**Drosophila melanogaster Uncharacterized protein, isoform K (Dmel\CG4896) [Q8IPW6]**

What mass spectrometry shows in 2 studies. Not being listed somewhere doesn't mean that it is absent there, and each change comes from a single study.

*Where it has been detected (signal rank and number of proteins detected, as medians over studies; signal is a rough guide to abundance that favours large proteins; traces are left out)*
prepupa: rank 4700 of 6900 (1 study)

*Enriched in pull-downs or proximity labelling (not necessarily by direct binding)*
UV crosslinked vs non-crosslinked, in oligo-dT polyA+ RNA pull-downs from Drosophila S2 cells: quantified only in UV (n=3)
formaldehyde crosslinked vs non-crosslinked, in oligo-dT polyA+ RNA pull-downs from Drosophila S2 cells: quantified only in FA (n=3)